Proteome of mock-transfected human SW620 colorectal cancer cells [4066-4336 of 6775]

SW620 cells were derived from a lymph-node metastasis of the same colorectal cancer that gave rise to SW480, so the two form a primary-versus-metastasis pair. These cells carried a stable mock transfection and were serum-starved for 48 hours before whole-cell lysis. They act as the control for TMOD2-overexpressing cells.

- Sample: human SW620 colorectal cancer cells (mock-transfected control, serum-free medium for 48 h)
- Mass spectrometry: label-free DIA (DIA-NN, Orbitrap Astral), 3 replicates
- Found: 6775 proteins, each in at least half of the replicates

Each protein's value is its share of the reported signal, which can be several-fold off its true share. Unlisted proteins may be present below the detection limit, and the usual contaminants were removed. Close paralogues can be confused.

4066. Ras GTPase-activating protein 1 (RASA1)  21 ppm
4067. GPN-loop GTPase 1 (GPN1)  21 ppm
4068. Leukocyte receptor cluster member 1 (LENG1)  21 ppm
4069. Bisphosphoglycerate mutase (BPGM)  21 ppm
4070. THAP domain-containing protein 11 (THAP11)  21 ppm
4071. Cyclic AMP-dependent transcription factor ATF-1 (ATF1)  21 ppm
4072. Deubiquitinase MYSM1 (MYSM1)  21 ppm
4073. Kinesin-like protein KIF15 (KIF15)  21 ppm
4074. SHC SH2 domain-binding protein 1 (SHCBP1)  21 ppm
4075. GPI-anchor transamidase (PIGK)  21 ppm
4076. Glutamyl-tRNA(Gln) amidotransferase subunit A, mitochondrial (QRSL1)  21 ppm
4077. Epididymis-specific alpha-mannosidase (MAN2B2)  21 ppm
4078. Retinal rod rhodopsin-sensitive cGMP 3',5'-cyclic phosphodiesterase subunit delta (PDE6D)  21 ppm
4079. PHD finger protein 3 (PHF3)  21 ppm
4080. mRNA-capping enzyme (RNGTT)  21 ppm
4081. E3 ubiquitin-protein ligase RNF149 (RNF149)  21 ppm
4082. mRNA export factor GLE1 (GLE1)  21 ppm
4083. MIT domain-containing protein 1 (MITD1)  21 ppm
4084. Unconventional myosin-IXb (MYO9B)  21 ppm
4085. Protein kinase C delta type (PRKCD)  21 ppm
4086. Transcription initiation factor TFIID subunit 5 (TAF5)  21 ppm
4087. Large ribosomal subunit protein mL42 (MRPL42)  21 ppm
4088. Metalloproteinase inhibitor 1 (TIMP1)  21 ppm
4089. Bargin (BARGIN)  21 ppm
4090. CUE domain-containing protein 2 (CUEDC2)  21 ppm
4091. Alpha-mannosidase 2 (MAN2A1)  21 ppm
4092. Phosphatidylserine decarboxylase proenzyme, mitochondrial (PISD)  21 ppm
4093. Glycoprotein-N-acetylgalactosamine 3-beta-galactosyltransferase 1 (C1GALT1)  21 ppm
4094. Thyroid transcription factor 1-associated protein 26 (CCDC59)  21 ppm
4095. Mothers against decapentaplegic homolog 2 (SMAD2)  21 ppm
4096. TATA element modulatory factor (TMF1)  21 ppm
4097. Metal cation symporter ZIP14 (SLC39A14)  21 ppm
4098. Ras-related protein Rab-13 (RAB13)  21 ppm
4099. Zinc transporter 7 (SLC30A7)  21 ppm
4100. ELMO domain-containing protein 2 (ELMOD2)  21 ppm
4101. RecQ-like DNA helicase BLM (BLM)  21 ppm
4102. M-phase phosphoprotein 8 (MPHOSPH8)  21 ppm
4103. Alpha-1,3-mannosyl-glycoprotein 2-beta-N-acetylglucosaminyltransferase (MGAT1)  21 ppm
4104. Delta-1-pyrroline-5-carboxylate dehydrogenase, mitochondrial (ALDH4A1)  21 ppm
4105. Nuclear receptor 2C2-associated protein (NR2C2AP)  21 ppm
4106. Serine/threonine-protein kinase tousled-like 2 (TLK2)  21 ppm
4107. MAP kinase-activated protein kinase 5 (MAPKAPK5)  21 ppm
4108. Protein CIP2A (CIP2A)  21 ppm
4109. E3 ubiquitin-protein ligase AMFR (AMFR)  21 ppm
4110. Death domain-associated protein 6 (DAXX)  21 ppm
4111. Terminal uridylyltransferase 7 (TUT7)  21 ppm
4112. Syndetin (VPS50)  21 ppm
4113. Caspase-4 (CASP4)  21 ppm
4114. Neuropilin-2 (NRP2)  21 ppm
4115. Nuclear envelope integral membrane protein 1 (NEMP1)  21 ppm
4116. Probable U3 small nucleolar RNA-associated protein 11 (UTP11)  21 ppm
4117. Beclin-1 (BECN1)  21 ppm
4118. MAGUK p55 subfamily member 7 (MPP7)  21 ppm
4119. EH domain-binding protein 1-like protein 1 (EHBP1L1)  21 ppm
4120. DNA topoisomerase 2-alpha (TOP2A)  21 ppm
4121. 1-acyl-sn-glycerol-3-phosphate acyltransferase gamma (AGPAT3)  21 ppm
4122. GrpE protein homolog 2, mitochondrial (GRPEL2)  21 ppm
4123. Kinesin-like protein KIF23 (KIF23)  21 ppm
4124. E3 ubiquitin-protein ligase Hakai (CBLL1)  21 ppm
4125. Vitamin K epoxide reductase complex subunit 1 (VKORC1)  21 ppm
4126. Caspase-8 (CASP8)  21 ppm
4127. Plasma membrane calcium-transporting ATPase 1 (ATP2B1)  21 ppm
4128. Kinesin-like protein KIF16B (KIF16B)  21 ppm
4129. Protein FAM98A (FAM98A)  21 ppm
4130. Threonylcarbamoyladenosine tRNA methylthiotransferase (CDKAL1)  21 ppm
4131. NTF2-related export protein 1 (NXT1)  21 ppm
4132. RISC-loading complex subunit TARBP2 (TARBP2)  21 ppm
4133. DNA excision repair protein ERCC-1 (ERCC1)  21 ppm
4134. Erbin (ERBIN)  21 ppm
4135. SLAIN motif-containing protein 2 (SLAIN2)  21 ppm
4136. Thioredoxin-interacting protein (TXNIP)  21 ppm
4137. Unconventional myosin-Ig (MYO1G)  21 ppm, seen in 2 of 3
4138. Protein FAM83D (FAM83D)  21 ppm
4139. Mitotic checkpoint serine/threonine-protein kinase BUB1 (BUB1)  21 ppm
4140. Pogo transposable element with KRAB domain (POGK)  21 ppm
4141. RAB11-binding protein RELCH (RELCH)  21 ppm
4142. Mediator of RNA polymerase II transcription subunit 6 (MED6)  21 ppm
4143. U3 small nucleolar ribonucleoprotein protein IMP4 (IMP4)  20 ppm
4144. Nuclear transcription factor Y subunit alpha (NFYA)  20 ppm
4145. WW domain-containing oxidoreductase (WWOX)  20 ppm
4146. Transmembrane protein 185B (TMEM185B)  20 ppm
4147. Cohesin subunit SA-1 (STAG1)  20 ppm
4148. Isopentenyl-diphosphate Delta-isomerase 1 (IDI1)  20 ppm
4149. Methyl-CpG-binding domain protein 2 (MBD2)  20 ppm
4150. UL16-binding protein 3 (ULBP3)  20 ppm
4151. CD82 antigen (CD82)  20 ppm
4152. Rho GTPase-activating protein 32 (ARHGAP32)  20 ppm
4153. UDP-N-acetylglucosamine transferase subunit ALG13 (ALG13)  20 ppm
4154. DDB1- and CUL4-associated factor 15 (DCAF15)  20 ppm
4155. Ras and Rab interactor 1 (RIN1)  20 ppm
4156. Small kinetochore-associated protein (KNSTRN)  20 ppm
4157. Vacuolar protein sorting-associated protein 52 homolog (VPS52)  20 ppm
4158. Ras-related protein Rab-8B (RAB8B)  20 ppm
4159. Protein phosphatase Slingshot homolog 3 (SSH3)  20 ppm
4160. Cell division cycle-associated 7-like protein (CDCA7L)  20 ppm
4161. Soluble calcium-activated nucleotidase 1 (CANT1)  20 ppm
4162. Nectin-2 (NECTIN2)  20 ppm
4163. Peroxisomal targeting signal 1 receptor (PEX5)  20 ppm
4164. Kinesin-like protein KIF1B (KIF1B)  20 ppm
4165. Synaptojanin-2 (SYNJ2)  20 ppm
4166. Suppressor of tumorigenicity 14 protein (ST14)  20 ppm
4167. Guanine deaminase (GDA)  20 ppm
4168. HAUS augmin-like complex subunit 6 (HAUS6)  20 ppm
4169. Rab proteins geranylgeranyltransferase component A 1 (CHM)  20 ppm
4170. NF-kappa-B inhibitor alpha (NFKBIA)  20 ppm
4171. Guanine nucleotide-binding protein G(i) subunit alpha-3 (GNAI3)  20 ppm
4172. Sentrin-specific protease 1 (SENP1)  20 ppm
4173. Transcription initiation factor TFIID subunit 12 (TAF12)  20 ppm
4174. Ceramide transfer protein (CERT1)  20 ppm
4175. Histone-lysine N-methyltransferase EZH2 (EZH2)  20 ppm
4176. DNA repair protein complementing XP-C cells (XPC)  20 ppm
4177. COUP transcription factor 2 (NR2F2)  20 ppm
4178. Sodium-dependent multivitamin transporter (SLC5A6)  20 ppm
4179. Caspase-6 (CASP6)  20 ppm
4180. Splicing factor, suppressor of white-apricot homolog (SFSWAP)  20 ppm
4181. Protocadherin Fat 1 (FAT1)  20 ppm
4182. Influenza virus NS1A-binding protein (IVNS1ABP)  20 ppm
4183. Sodium-dependent phosphate transporter 1 (SLC20A1)  20 ppm
4184. Nucleoside diphosphate kinase 3 (NME3)  20 ppm
4185. Sorting nexin-15 (SNX15)  20 ppm
4186. Alpha-2-macroglobulin-like protein 1 (A2ML1)  20 ppm, seen in 2 of 3
4187. G2 and S phase-expressed protein 1 (GTSE1)  20 ppm
4188. Max-like protein X (MLX)  20 ppm
4189. Obscurin (OBSCN)  20 ppm
4190. CTD nuclear envelope phosphatase 1 (CTDNEP1)  20 ppm
4191. Mitochondrial import receptor subunit TOM40B (TOMM40L)  20 ppm
4192. Transcription termination factor 4, mitochondrial (MTERF4)  20 ppm
4193. E3 ubiquitin-protein ligase NEDD4 (NEDD4)  20 ppm
4194. Islet cell autoantigen 1 (ICA1)  20 ppm
4195. Peroxiredoxin-like 2A (PRXL2A)  20 ppm
4196. Ephrin-B1 (EFNB1)  20 ppm
4197. Fructose-bisphosphate aldolase C (ALDOC)  20 ppm
4198. Small ribosomal subunit protein mS25 (MRPS25)  20 ppm
4199. Endonuclease domain-containing 1 protein (ENDOD1)  20 ppm
4200. Solute carrier family 25 member 33 (SLC25A33)  20 ppm
4201. MYND-type zinc finger-containing chromatin reader ZMYND8 (ZMYND8)  20 ppm
4202. Solute carrier family 25 member 32 (SLC25A32)  20 ppm
4203. Regulator of MON1-CCZ1 complex (RMC1)  20 ppm
4204. Adaptin ear-binding coat-associated protein 1 (NECAP1)  20 ppm
4205. Succinate dehydrogenase assembly factor 3, mitochondrial (SDHAF3)  20 ppm
4206. Bis(5'-adenosyl)-triphosphatase ENPP4 (ENPP4)  20 ppm
4207. Protein FAM118B (FAM118B)  20 ppm
4208. Sterile alpha motif domain-containing protein 1 (SAMD1)  20 ppm
4209. Ribosomal RNA-processing protein 7 homolog A (RRP7A)  20 ppm
4210. Signal transducer and activator of transcription 5B (STAT5B)  20 ppm
4211. 6-phosphofructo-2-kinase/fructose-2,6-bisphosphatase 3 (PFKFB3)  20 ppm
4212. Guanosine-3',5'-bis(diphosphate) 3'-pyrophosphohydrolase MESH1 (HDDC3)  20 ppm
4213. Cyclin-Y (CCNY)  20 ppm
4214. Prolyl 3-hydroxylase 1 (P3H1)  20 ppm
4215. ER membrane protein complex subunit 3 (EMC3)  20 ppm
4216. GA-binding protein subunit beta-1 (GABPB1)  20 ppm
4217. Condensin-2 complex subunit G2 (NCAPG2)  20 ppm
4218. Fanconi anemia group D2 protein (FANCD2)  20 ppm
4219. DENN domain-containing protein 2D (DENND2D)  20 ppm
4220. Palmitoyltransferase ZDHHC13 (ZDHHC13)  20 ppm
4221. Trimethyllysine dioxygenase, mitochondrial (TMLHE)  20 ppm
4222. Probable ATP-dependent RNA helicase DHX40 (DHX40)  20 ppm
4223. Leukocyte surface antigen CD47 (CD47)  20 ppm
4224. Kinetochore-associated protein DSN1 homolog (DSN1)  20 ppm
4225. Lysosomal phospholipase A and acyltransferase (PLA2G15)  20 ppm
4226. Apoptotic protease-activating factor 1 (APAF1)  20 ppm
4227. Polycomb protein SUZ12 (SUZ12)  20 ppm
4228. Solute carrier family 67 member A1 (SLC67A1)  20 ppm
4229. Acyl-CoA-binding protein (DBI)  20 ppm
4230. Interleukin-18 (IL18)  20 ppm
4231. Cytoplasmic tRNA 2-thiolation protein 1 (CTU1)  20 ppm
4232. Atlastin-3 (ATL3)  20 ppm
4233. COMM domain-containing protein 10 (COMMD10)  20 ppm
4234. E3 ubiquitin-protein ligase LRSAM1 (LRSAM1)  20 ppm
4235. Rho GTPase-activating protein 5 (ARHGAP5)  20 ppm
4236. Histone acetyltransferase KAT8 (KAT8)  20 ppm
4237. RNA polymerase II-associated protein 1 (RPAP1)  20 ppm
4238. Actin maturation protease (ACTMAP)  20 ppm
4239. Phospholipid-transporting ATPase IH (ATP11A)  20 ppm
4240. B-cell CLL/lymphoma 7 protein family member B (BCL7B)  20 ppm
4241. Beta-galactosidase-1-like protein 2 (GLB1L2)  20 ppm
4242. NF-X1-type zinc finger protein NFXL1 (NFXL1)  20 ppm
4243. Serine incorporator 1 (SERINC1)  20 ppm
4244. tRNA endonuclease ANKZF1 (ANKZF1)  20 ppm
4245. Tripartite motif-containing protein 44 (TRIM44)  20 ppm
4246. Protein O-glucosyltransferase 3 (POGLUT3)  20 ppm
4247. Distal membrane-arm assembly complex protein 2 (DMAC2)  20 ppm
4248. ADP-dependent glucokinase (ADPGK)  20 ppm
4249. Inhibitor of nuclear factor kappa-B kinase subunit alpha (CHUK)  20 ppm
4250. tRNA (cytosine(72)-C(5))-methyltransferase NSUN6 (NSUN6)  20 ppm
4251. Tubulin-specific chaperone cofactor E-like protein (TBCEL)  20 ppm
4252. Glucocorticoid modulatory element-binding protein 1 (GMEB1)  20 ppm
4253. OTU domain-containing protein 5 (OTUD5)  20 ppm
4254. CDK-activating kinase assembly factor MAT1 (MNAT1)  19 ppm
4255. Mediator of RNA polymerase II transcription subunit 20 (MED20)  19 ppm
4256. Guanine nucleotide-binding protein G(I)/G(S)/G(O) subunit gamma-12 (GNG12)  19 ppm
4257. Adenosine 5'-monophosphoramidase HINT2 (HINT2)  19 ppm
4258. Ribosomal protein S6 kinase alpha-4 (RPS6KA4)  19 ppm
4259. Glutathione peroxidase 7 (GPX7)  19 ppm
4260. Transcription factor MafG (MAFG)  19 ppm
4261. FYVE and coiled-coil domain-containing protein 1 (FYCO1)  19 ppm
4262. Core histone macro-H2A.2 (MACROH2A2)  19 ppm
4263. Vesicle transport protein USE1 (USE1)  19 ppm
4264. Actin-related protein 8 (ACTR8)  19 ppm
4265. Sorting nexin-4 (SNX4)  19 ppm
4266. Nesprin-3 (SYNE3)  19 ppm
4267. Anoctamin-10 (ANO10)  19 ppm
4268. Triple functional domain protein (TRIO)  19 ppm
4269. Importin-8 (IPO8)  19 ppm
4270. U3 small nucleolar RNA-associated protein 18 homolog (UTP18)  19 ppm
4271. Proteasome assembly chaperone 3 (PSMG3)  19 ppm
4272. DNA-directed RNA polymerase III subunit RPC8 (POLR3H)  19 ppm
4273. COMM domain-containing protein 9 (COMMD9)  19 ppm
4274. Golgi phosphoprotein 3-like (GOLPH3L)  19 ppm
4275. Ras-related protein Rab-30 (RAB30)  19 ppm
4276. Cyclin-dependent kinase 8 (CDK8)  19 ppm
4277. DnaJ homolog subfamily C member 15 (DNAJC15)  19 ppm
4278. Lon protease homolog 2, peroxisomal (LONP2)  19 ppm
4279. Tubulin polymerization-promoting protein family member 3 (TPPP3)  19 ppm
4280. Elongator complex protein 2 (ELP2)  19 ppm
4281. Conserved oligomeric Golgi complex subunit 6 (COG6)  19 ppm
4282. Integrin beta-5 (ITGB5)  19 ppm
4283. Integrin beta-7 (ITGB7)  19 ppm
4284. DCN1-like protein 3 (DCUN1D3)  19 ppm
4285. E3 ubiquitin-protein ligase TRIM32 (TRIM32)  19 ppm
4286. Ubiquitin carboxyl-terminal hydrolase 3 (USP3)  19 ppm
4287. Hepatocyte growth factor receptor (MET)  19 ppm
4288. Transmembrane protein 128 (TMEM128)  19 ppm
4289. WD repeat-containing protein 48 (WDR48)  19 ppm
4290. Protein YIPF6 (YIPF6)  19 ppm
4291. Nicotinamide/nicotinic acid mononucleotide adenylyltransferase 1 (NMNAT1)  19 ppm
4292. Protoporphyrinogen oxidase (PPOX)  19 ppm
4293. Caspase-2 (CASP2)  19 ppm
4294. Acyl-coenzyme A thioesterase MBLAC2 (MBLAC2)  19 ppm
4295. Nonsense-mediated mRNA decay factor SMG8 (SMG8)  19 ppm
4296. DNA polymerase epsilon subunit 2 (POLE2)  19 ppm
4297. DENN domain-containing protein 4C (DENND4C)  19 ppm
4298. Receptor-type tyrosine-protein phosphatase epsilon (PTPRE)  19 ppm
4299. CTTNBP2 N-terminal-like protein (CTTNBP2NL)  19 ppm
4300. Proline-rich protein 15 (PRR15)  19 ppm
4301. Biogenesis of lysosome-related organelles complex 1 subunit 5 (BLOC1S5)  19 ppm
4302. Protein LZIC (LZIC)  19 ppm
4303. Stromal interaction molecule 2 (STIM2)  19 ppm
4304. Melanoma-associated antigen D1 (MAGED1)  19 ppm
4305. NEDD4-binding protein 1 (N4BP1)  19 ppm
4306. Protein ENL (MLLT1)  19 ppm
4307. Beta/gamma crystallin domain-containing protein 1 (CRYBG1)  19 ppm
4308. AFG1-like ATPase (AFG1L)  19 ppm
4309. Solute carrier family 2, facilitated glucose transporter member 3 (SLC2A3)  19 ppm
4310. Phosphatidylcholine transfer protein (PCTP)  19 ppm
4311. ATP-dependent DNA helicase DDX31 (DDX31)  19 ppm
4312. Protein LSM14 homolog A (LSM14A)  19 ppm
4313. WD repeat and coiled-coil-containing protein (WDCP)  19 ppm
4314. DNA dC->dU-editing enzyme APOBEC-3F (APOBEC3F)  19 ppm
4315. E3 ubiquitin-protein ligase RNF31 (RNF31)  19 ppm
4316. Geranylgeranyl transferase type-1 subunit beta (PGGT1B)  19 ppm
4317. [Pyruvate dehydrogenase (acetyl-transferring)] kinase isozyme 3, mitochondrial (PDK3)  19 ppm
4318. TBC1 domain family member 2B (TBC1D2B)  19 ppm
4319. DNA repair protein RAD51 homolog 3 (RAD51C)  19 ppm
4320. Motile sperm domain-containing protein 1 (MOSPD1)  19 ppm
4321. Polyphosphoinositide phosphatase (FIG4)  19 ppm
4322. AF4/FMR2 family member 4 (AFF4)  19 ppm
4323. Nuclear factor NF-kappa-B p105 subunit (NFKB1)  19 ppm
4324. Mediator of RNA polymerase II transcription subunit 27 (MED27)  19 ppm
4325. CCR4-NOT transcription complex subunit 2 (CNOT2)  19 ppm
4326. Acyl-CoA-binding domain-containing protein 6 (ACBD6)  19 ppm
4327. All trans-polyprenyl-diphosphate synthase PDSS1 (PDSS1)  19 ppm
4328. Mitofusin-2 (MFN2)  19 ppm
4329. Protein YIF1B (YIF1B)  19 ppm
4330. IQ motif and SEC7 domain-containing protein 1 (IQSEC1)  19 ppm
4331. Peroxisomal bifunctional enzyme (EHHADH)  19 ppm
4332. 2-(3-amino-3-carboxypropyl)histidine synthase subunit 1 (DPH1)  19 ppm
4333. Pre-mRNA-splicing factor ISY1 homolog (ISY1)  19 ppm
4334. Beta-centractin (ACTR1B)  18 ppm
4335. Cytochrome c oxidase subunit 6B1 (COX6B1)  18 ppm
4336. Neural cell adhesion molecule L1 (L1CAM)  18 ppm